**CL 18:2_18:2**

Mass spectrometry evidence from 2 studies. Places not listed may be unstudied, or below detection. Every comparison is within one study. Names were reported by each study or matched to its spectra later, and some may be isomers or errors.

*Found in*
whole body (Haemonchus contortus); 1 study
intestinal lumen (Homo sapiens); 1 study
stool (Homo sapiens); 1 study